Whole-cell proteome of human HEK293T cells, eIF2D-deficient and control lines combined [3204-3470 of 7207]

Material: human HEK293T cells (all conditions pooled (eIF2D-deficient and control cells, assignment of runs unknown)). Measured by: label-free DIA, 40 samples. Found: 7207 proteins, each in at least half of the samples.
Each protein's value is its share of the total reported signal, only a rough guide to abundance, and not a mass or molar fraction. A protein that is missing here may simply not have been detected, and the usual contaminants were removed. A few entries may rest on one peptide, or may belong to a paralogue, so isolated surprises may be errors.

| gene | name | share (ppm) | found in |
| --- | --- | --- | --- |
| PCGF3 | Polycomb group RING finger protein 3 | 33 | 40/40 |
| BDH2 | Dehydrogenase/reductase SDR family member 6 | 33 | 40/40 |
| TXNDC15 | Thioredoxin domain-containing protein 15 | 33 | 40/40 |
| AKAP12 | A-kinase anchor protein 12 | 33 | 40/40 |
| SMC5 | Structural maintenance of chromosomes protein 5 | 33 | 40/40 |
| SNX30 | Sorting nexin-30 | 33 | 40/40 |
| SLC6A15 | Sodium-dependent neutral amino acid transporter B(0)AT2 | 33 | 40/40 |
| ATP13A1 | Endoplasmic reticulum transmembrane helix translocase | 33 | 40/40 |
| LAMC1 | Laminin subunit gamma-1 | 33 | 40/40 |
| UBE2V2 | Ubiquitin-conjugating enzyme E2 variant 2 | 33 | 40/40 |
| GABARAPL2 | Gamma-aminobutyric acid receptor-associated protein-like 2 | 33 | 40/40 |
| LAMB1 | Laminin subunit beta-1 | 33 | 40/40 |
| PIR | Pirin | 33 | 40/40 |
| GPR89A/GPR89B | Golgi pH regulator A | 33 | 40/40 |
| ITSN1 | Intersectin-1 | 33 | 40/40 |
| WDR73 | Integrator complex assembly factor WDR73 | 33 | 40/40 |
| TBC1D23 | TBC1 domain family member 23 | 33 | 40/40 |
| CIT | Citron Rho-interacting kinase | 33 | 40/40 |
| PHAF1 | Phagosome assembly factor 1 | 33 | 40/40 |
| RDH14 | Retinol dehydrogenase 14 | 32 | 40/40 |
| PRRC1 | Protein PRRC1 | 32 | 40/40 |
| SGSH | N-sulphoglucosamine sulphohydrolase | 32 | 40/40 |
| STK10 | Serine/threonine-protein kinase 10 | 32 | 40/40 |
| PCYT1A | Choline-phosphate cytidylyltransferase A | 32 | 40/40 |
| GCLC | Glutamate--cysteine ligase catalytic subunit | 32 | 40/40 |
| GNB1L | Guanine nucleotide-binding protein subunit beta-like protein 1 | 32 | 40/40 |
| GLRX | Glutaredoxin-1 | 32 | 40/40 |
| SMG8 | Nonsense-mediated mRNA decay factor SMG8 | 32 | 40/40 |
| CD320 | CD320 antigen | 32 | 40/40 |
| HMCES | Abasic site processing protein HMCES | 32 | 40/40 |
| ELAVL2 | ELAV-like protein 2 | 32 | 40/40 |
| RAP1GDS1 | Rap1 GTPase-GDP dissociation stimulator 1 | 32 | 40/40 |
| HSDL2 | Hydroxysteroid dehydrogenase-like protein 2 | 32 | 40/40 |
| NEMF | Ribosome quality control complex subunit NEMF | 32 | 40/40 |
| ALKBH5 | RNA demethylase ALKBH5 | 32 | 40/40 |
| KIF20B | Kinesin-like protein KIF20B | 32 | 40/40 |
| ERGIC3 | Endoplasmic reticulum-Golgi intermediate compartment protein 3 | 32 | 40/40 |
| VPS53 | Vacuolar protein sorting-associated protein 53 homolog | 32 | 40/40 |
| MCTS1 | Malignant T-cell-amplified sequence 1 | 32 | 36/40 |
| TDP2 | Tyrosyl-DNA phosphodiesterase 2 | 32 | 40/40 |
| NSMCE2 | E3 SUMO-protein ligase NSE2 | 32 | 40/40 |
| CERS2 | Ceramide synthase 2 | 32 | 40/40 |
| RAF1 | RAF proto-oncogene serine/threonine-protein kinase | 32 | 40/40 |
| SUGP1 | SURP and G-patch domain-containing protein 1 | 32 | 40/40 |
| MAN2B1 | Lysosomal alpha-mannosidase | 32 | 40/40 |
| NUDT9 | ADP-ribose pyrophosphatase, mitochondrial | 32 | 40/40 |
| ALG6 | Dolichyl pyrophosphate Man9GlcNAc2 alpha-1,3-glucosyltransferase | 32 | 40/40 |
| GRIPAP1 | GRIP1-associated protein 1 | 32 | 40/40 |
| OSTF1 | Osteoclast-stimulating factor 1 | 32 | 40/40 |
| EFHD2 | EF-hand domain-containing protein D2 | 32 | 40/40 |
| OCLN | Occludin | 32 | 40/40 |
| STEEP1 | STING ER exit protein | 32 | 40/40 |
| GUSB | Beta-glucuronidase | 32 | 40/40 |
| NGLY1 | Peptide-N(4)-(N-acetyl-beta-glucosaminyl)asparagine amidase | 32 | 40/40 |
| MARS2 | Methionine--tRNA ligase, mitochondrial | 32 | 40/40 |
| KDELR2 | ER lumen protein-retaining receptor 2 | 32 | 39/40 |
| DOCK7 | Dedicator of cytokinesis protein 7 | 32 | 40/40 |
| TMEM97 | Sigma intracellular receptor 2 | 32 | 40/40 |
| FAR1 | Fatty acyl-CoA reductase 1 | 32 | 40/40 |
| VAMP3 | Vesicle-associated membrane protein 3 | 32 | 40/40 |
| TTC5 | Tetratricopeptide repeat protein 5 | 32 | 40/40 |
| PHF23 | PHD finger protein 23 | 32 | 40/40 |
| FNDC3A | Fibronectin type-III domain-containing protein 3A | 32 | 40/40 |
| KLHL7 | Kelch-like protein 7 | 32 | 40/40 |
| L2HGDH | L-2-hydroxyglutarate dehydrogenase, mitochondrial | 32 | 40/40 |
| ALDH4A1 | Delta-1-pyrroline-5-carboxylate dehydrogenase, mitochondrial | 32 | 40/40 |
| B3GAT3 | Galactosylgalactosylxylosylprotein 3-beta-glucuronosyltransferase 3 | 32 | 40/40 |
| C15orf40 | UPF0235 protein C15orf40 | 32 | 40/40 |
| MORC2 | ATPase MORC2 | 32 | 40/40 |
| HPCAL1 | Hippocalcin-like protein 1 | 32 | 40/40 |
| RAB6B | Ras-related protein Rab-6B | 32 | 40/40 |
| C19orf25 | UPF0449 protein C19orf25 | 32 | 40/40 |
| C10orf67 | Uncharacterized protein C10orf67, mitochondrial | 32 | 40/40 |
| APH1A | Gamma-secretase subunit APH-1A | 32 | 40/40 |
| HOXA5 | Homeobox protein Hox-A5 | 32 | 40/40 |
| DPP9 | Dipeptidyl peptidase 9 | 31 | 40/40 |
| IFT27 | Intraflagellar transport protein 27 homolog | 31 | 40/40 |
| PITHD1 | PITH domain-containing protein 1 | 31 | 40/40 |
| DLX5/DLX2 | Homeobox protein DLX-5 | 31 | 37/40 |
| MYH14 | Myosin-14 | 31 | 40/40 |
| TACC3 | Transforming acidic coiled-coil-containing protein 3 | 31 | 40/40 |
| USP48 | Ubiquitin carboxyl-terminal hydrolase 48 | 31 | 40/40 |
| ARIH2 | E3 ubiquitin-protein ligase ARIH2 | 31 | 40/40 |
| FYN/YES1/SRC | Tyrosine-protein kinase Fyn | 31 | 40/40 |
| TMEM123 | Porimin | 31 | 40/40 |
| TOX4 | TOX high mobility group box family member 4 | 31 | 40/40 |
| NR2C2AP | Nuclear receptor 2C2-associated protein | 31 | 40/40 |
| CLCC1 | Chloride channel CLIC-like protein 1 | 31 | 40/40 |
| ATXN3 | Ataxin-3 | 31 | 40/40 |
| GPAA1 | GPI-anchor transamidase component GPAA1 | 31 | 40/40 |
| PPHLN1 | Periphilin-1 | 31 | 40/40 |
| BLOC1S1 | Biogenesis of lysosome-related organelles complex 1 subunit 1 | 31 | 40/40 |
| RNF187 | E3 ubiquitin-protein ligase RNF187 | 31 | 40/40 |
| IER3IP1 | Immediate early response 3-interacting protein 1 | 31 | 40/40 |
| COX11 | Cytochrome c oxidase assembly protein COX11, mitochondrial | 31 | 40/40 |
| RAB11B | Ras-related protein Rab-11B | 31 | 40/40 |
| NF1 | Neurofibromin | 31 | 40/40 |
| PAM16 | Mitochondrial import inner membrane translocase subunit TIM16 | 31 | 40/40 |
| STEAP3 | Metalloreductase STEAP3 | 31 | 40/40 |
| ZC3H13 | Zinc finger CCCH domain-containing protein 13 | 31 | 40/40 |
| MACF1 | Microtubule-actin cross-linking factor 1, isoforms 1/2/3/4/5 | 31 | 40/40 |
| PCCB | Propionyl-CoA carboxylase beta chain, mitochondrial | 31 | 40/40 |
| LYN | Tyrosine-protein kinase Lyn | 31 | 40/40 |
| NXN | Nucleoredoxin | 31 | 40/40 |
| CHEK2 | Serine/threonine-protein kinase Chk2 | 31 | 40/40 |
| CHMP1A | Charged multivesicular body protein 1a | 31 | 40/40 |
| PEX11B | Peroxisomal membrane protein 11B | 31 | 40/40 |
| PVR | Poliovirus receptor | 31 | 38/40 |
| KDM3B | Lysine-specific demethylase 3B | 31 | 40/40 |
| CWC15 | Spliceosome-associated protein CWC15 homolog | 31 | 40/40 |
| GGCX | Vitamin K-dependent gamma-carboxylase | 31 | 40/40 |
| FAM8A1 | Protein FAM8A1 | 31 | 40/40 |
| POLG2 | DNA polymerase subunit gamma-2 | 31 | 40/40 |
| CREG1 | Protein CREG1 | 31 | 40/40 |
| ACTR10 | Actin-related protein 10 | 31 | 40/40 |
| RABEP2 | Rab GTPase-binding effector protein 2 | 31 | 40/40 |
| CHD7 | Chromodomain-helicase-DNA-binding protein 7 | 31 | 40/40 |
| SLC30A9 | Proton-coupled zinc antiporter SLC30A9, mitochondrial | 31 | 40/40 |
| GMPR2 | GMP reductase 2 | 31 | 40/40 |
| RCOR1 | REST corepressor 1 | 31 | 40/40 |
| QTRT2 | Queuine tRNA-ribosyltransferase accessory subunit 2 | 31 | 40/40 |
| MRPS30 | Large ribosomal subunit protein mL65 | 31 | 40/40 |
| CEP85 | Centrosomal protein of 85 kDa | 31 | 40/40 |
| KEAP1 | Kelch-like ECH-associated protein 1 | 31 | 40/40 |
| NDUFS4 | NADH dehydrogenase [ubiquinone] iron-sulfur protein 4, mitochondrial | 31 | 40/40 |
| NUDCD3 | NudC domain-containing protein 3 | 31 | 40/40 |
| XPO6 | Exportin-6 | 31 | 40/40 |
| LUZP1 | Leucine zipper protein 1 | 31 | 40/40 |
| PSME2 | Proteasome activator complex subunit 2 | 31 | 40/40 |
| TTC38 | Tetratricopeptide repeat protein 38 | 30 | 40/40 |
| VPS51 | Vacuolar protein sorting-associated protein 51 homolog | 30 | 40/40 |
| PATL1 | Protein PAT1 homolog 1 | 30 | 40/40 |
| LEMD3 | Inner nuclear membrane protein Man1 | 30 | 40/40 |
| USP13 | Ubiquitin carboxyl-terminal hydrolase 13 | 30 | 40/40 |
| VPS37C | Vacuolar protein sorting-associated protein 37C | 30 | 40/40 |
| TPD52L1 | Tumor protein D53 | 30 | 40/40 |
| ERBIN | Erbin | 30 | 40/40 |
| INF2 | Inverted formin-2 | 30 | 40/40 |
| ADD2 | Beta-adducin | 30 | 40/40 |
| NUDCD2 | NudC domain-containing protein 2 | 30 | 40/40 |
| MGAT1 | Alpha-1,3-mannosyl-glycoprotein 2-beta-N-acetylglucosaminyltransferase | 30 | 40/40 |
| UGDH | UDP-glucose 6-dehydrogenase | 30 | 40/40 |
| INTS5 | Integrator complex subunit 5 | 30 | 40/40 |
| EXOC8 | Exocyst complex component 8 | 30 | 40/40 |
| WDR4 | tRNA (guanine-N(7)-)-methyltransferase non-catalytic subunit WDR4 | 30 | 40/40 |
| USP36 | Ubiquitin carboxyl-terminal hydrolase 36 | 30 | 40/40 |
| GATD1 | Glutamine amidotransferase-like class 1 domain-containing protein 1 | 30 | 40/40 |
| NAA35 | N-alpha-acetyltransferase 35, NatC auxiliary subunit | 30 | 40/40 |
| CHTF18 | Chromosome transmission fidelity protein 18 homolog | 30 | 40/40 |
| LSR | Lipolysis-stimulated lipoprotein receptor | 30 | 40/40 |
| MICU2 | Calcium uptake protein 2, mitochondrial | 30 | 40/40 |
| PPP2CA | Serine/threonine-protein phosphatase 2A catalytic subunit alpha isoform | 30 | 38/40 |
| ANXA4 | Annexin A4 | 30 | 40/40 |
| RPF1 | Ribosome production factor 1 | 30 | 40/40 |
| ERO1B/ERO1A | ERO1-like protein beta | 30 | 40/40 |
| EP400 | E1A-binding protein p400 | 30 | 40/40 |
| TMTC3 | Protein O-mannosyl-transferase TMTC3 | 30 | 40/40 |
| DOLPP1 | Dolichyldiphosphatase 1 | 30 | 40/40 |
| SETD1A | Histone-lysine N-methyltransferase SETD1A | 30 | 40/40 |
| SLC25A17 | Peroxisomal membrane protein PMP34 | 30 | 40/40 |
| GINS3 | DNA replication complex GINS protein PSF3 | 30 | 40/40 |
| POM121 | Nuclear envelope pore membrane protein POM 121 | 30 | 40/40 |
| FKBP15 | FK506-binding protein 15 | 30 | 40/40 |
| FOXC1 | Forkhead box protein C1 | 30 | 40/40 |
| CNOT11 | CCR4-NOT transcription complex subunit 11 | 30 | 40/40 |
| RSRC2 | Arginine/serine-rich coiled-coil protein 2 | 30 | 40/40 |
| LIN28B | Protein lin-28 homolog B | 30 | 40/40 |
| DHX57 | Putative ATP-dependent RNA helicase DHX57 | 30 | 40/40 |
| SPRYD7 | SPRY domain-containing protein 7 | 30 | 40/40 |
| AUP1 | Lipid droplet-regulating VLDL assembly factor AUP1 | 30 | 40/40 |
| TRNT1 | CCA tRNA nucleotidyltransferase 1, mitochondrial | 30 | 40/40 |
| LTN1 | E3 ubiquitin-protein ligase listerin | 30 | 40/40 |
| TMEM128 | Transmembrane protein 128 | 30 | 40/40 |
| ZBTB10 | Zinc finger and BTB domain-containing protein 10 | 30 | 40/40 |
| HAUS5 | HAUS augmin-like complex subunit 5 | 30 | 40/40 |
| ALG13 | UDP-N-acetylglucosamine transferase subunit ALG13 | 30 | 40/40 |
| RBM6 | RNA-binding protein 6 | 30 | 40/40 |
| USP4 | Ubiquitin carboxyl-terminal hydrolase 4 | 30 | 40/40 |
| GOLM1 | Golgi membrane protein 1 | 30 | 40/40 |
| MYO6 | Unconventional myosin-VI | 30 | 40/40 |
| SATB2 | DNA-binding protein SATB2 | 30 | 40/40 |
| RPL39/RPL39P5 | Large ribosomal subunit protein eL39 | 30 | 40/40 |
| TRAF2 | TNF receptor-associated factor 2 | 30 | 40/40 |
| LMBR1 | Limb region 1 protein homolog | 30 | 40/40 |
| NADK2 | NAD kinase 2, mitochondrial | 30 | 40/40 |
| TPMT | Thiopurine S-methyltransferase | 30 | 40/40 |
| RTN3 | Reticulon-3 | 30 | 40/40 |
| GEMIN6 | Gem-associated protein 6 | 30 | 40/40 |
| MTMR6 | Phosphatidylinositol-3,5-bisphosphate 3-phosphatase MTMR6 | 30 | 40/40 |
| NSD3 | Histone-lysine N-methyltransferase NSD3 | 30 | 40/40 |
| ZNF280C | Zinc finger protein 280C | 30 | 40/40 |
| TRIP10 | Cdc42-interacting protein 4 | 30 | 40/40 |
| MT-ND4 | NADH-ubiquinone oxidoreductase chain 4 | 30 | 40/40 |
| POLR3D | DNA-directed RNA polymerase III subunit RPC4 | 30 | 40/40 |
| AACS | Acetoacetyl-CoA synthetase | 30 | 40/40 |
| MEPCE | 7SK snRNA methylphosphate capping enzyme | 30 | 40/40 |
| VPS36 | Vacuolar protein-sorting-associated protein 36 | 29 | 40/40 |
| RBM7 | RNA-binding protein 7 | 29 | 40/40 |
| WDR91 | WD repeat-containing protein 91 | 29 | 40/40 |
| PRIM1 | DNA primase small subunit | 29 | 40/40 |
| NAA30 | N-alpha-acetyltransferase 30 | 29 | 40/40 |
| CBL | E3 ubiquitin-protein ligase CBL | 29 | 40/40 |
| ANKLE2 | Ankyrin repeat and LEM domain-containing protein 2 | 29 | 40/40 |
| ZBTB33 | Transcriptional regulator Kaiso | 29 | 40/40 |
| MLLT1 | Protein ENL | 29 | 40/40 |
| CENPM | Centromere protein M | 29 | 40/40 |
| ACBD6 | Acyl-CoA-binding domain-containing protein 6 | 29 | 40/40 |
| INPPL1 | Phosphatidylinositol 3,4,5-trisphosphate 5-phosphatase 2 | 29 | 40/40 |
| DPH2 | 2-(3-amino-3-carboxypropyl)histidine synthase subunit 2 | 29 | 40/40 |
| TIMMDC1 | Complex I assembly factor TIMMDC1, mitochondrial | 29 | 40/40 |
| CLCN7 | H(+)/Cl(-) exchange transporter 7 | 29 | 40/40 |
| SCAF8 | SR-related and CTD-associated factor 8 | 29 | 40/40 |
| AAMDC | Mth938 domain-containing protein | 29 | 40/40 |
| EIF1AD | Probable RNA-binding protein EIF1AD | 29 | 40/40 |
| POP7 | Ribonuclease P protein subunit p20 | 29 | 40/40 |
| DBR1 | Lariat debranching enzyme | 29 | 40/40 |
| NUF2 | Kinetochore protein Nuf2 | 29 | 40/40 |
| CTDNEP1 | CTD nuclear envelope phosphatase 1 | 29 | 40/40 |
| CRTC1 | CREB-regulated transcription coactivator 1 | 29 | 40/40 |
| HERC5 | E3 ISG15--protein ligase HERC5 | 29 | 40/40 |
| AK3 | GTP:AMP phosphotransferase AK3, mitochondrial | 29 | 40/40 |
| ACOT9 | Acyl-coenzyme A thioesterase 9, mitochondrial | 29 | 40/40 |
| TMEM160 | Transmembrane protein 160 | 29 | 40/40 |
| TBCC | Tubulin-specific chaperone C | 29 | 40/40 |
| POLR3G | DNA-directed RNA polymerase III subunit RPC7 | 29 | 40/40 |
| FSAF1 | 40S small subunit processome assembly factor 1 | 29 | 40/40 |
| STRN3 | Striatin-3 | 29 | 40/40 |
| PPP3R1 | Calcineurin subunit B type 1 | 29 | 40/40 |
| MPV17L2 | Mpv17-like protein 2 | 29 | 40/40 |
| RBM15B | Putative RNA-binding protein 15B | 29 | 40/40 |
| ANAPC16 | Anaphase-promoting complex subunit 16 | 29 | 40/40 |
| CASP2 | Caspase-2 | 29 | 40/40 |
| HAUS3 | HAUS augmin-like complex subunit 3 | 29 | 40/40 |
| HEATR5A | HEAT repeat-containing protein 5A | 29 | 40/40 |
| PAIP2 | Polyadenylate-binding protein-interacting protein 2 | 29 | 40/40 |
| NCKIPSD | NCK-interacting protein with SH3 domain | 29 | 40/40 |
| STX6 | Syntaxin-6 | 29 | 40/40 |
| PAWR | PRKC apoptosis WT1 regulator protein | 29 | 40/40 |
| COX15 | Heme A synthase COX15 | 29 | 40/40 |
| OS9 | Protein OS-9 | 29 | 40/40 |
| RBPJ | Recombining binding protein suppressor of hairless | 29 | 40/40 |
| CD2AP | CD2-associated protein | 29 | 40/40 |
| LIMS1 | LIM and senescent cell antigen-like-containing domain protein 1 | 29 | 40/40 |
| HLCS | Biotin--protein ligase | 29 | 40/40 |
| EPHA2 | Ephrin type-A receptor 2 | 29 | 40/40 |
| DNPEP | Aspartyl aminopeptidase | 29 | 40/40 |
| MFN2 | Mitofusin-2 | 29 | 40/40 |
| XPO4 | Exportin-4 | 29 | 40/40 |
| IRAK1 | Interleukin-1 receptor-associated kinase 1 | 29 | 40/40 |
| PPCS | Phosphopantothenate--cysteine ligase | 29 | 40/40 |
| SMIM12 | Small integral membrane protein 12 | 29 | 40/40 |
| TMEM259 | Membralin | 29 | 40/40 |
| MAX | Protein max | 29 | 40/40 |
| SRSF12 | Serine/arginine-rich splicing factor 12 | 29 | 40/40 |
| DHRS11 | Dehydrogenase/reductase SDR family member 11 | 29 | 32/40 |
| URI1 | Unconventional prefoldin RPB5 interactor 1 | 29 | 40/40 |
| CYSTM1 | Cysteine-rich and transmembrane domain-containing protein 1 | 29 | 39/40 |
| STK11IP | Serine/threonine-protein kinase 11-interacting protein | 29 | 40/40 |
| TMEM201 | Transmembrane protein 201 | 29 | 40/40 |
| CCDC102A | Coiled-coil domain-containing protein 102A | 28 | 40/40 |
| ATXN2 | Ataxin-2 | 28 | 40/40 |
| DICER1 | Endoribonuclease Dicer | 28 | 40/40 |
| PEX5 | Peroxisomal targeting signal 1 receptor | 28 | 40/40 |
| LGALSL | Galectin-related protein | 28 | 40/40 |
| WASF2 | Actin-binding protein WASF2 | 28 | 40/40 |
| RAB11FIP1 | Rab11 family-interacting protein 1 | 28 | 40/40 |
| CKS2 | Cyclin-dependent kinases regulatory subunit 2 | 28 | 40/40 |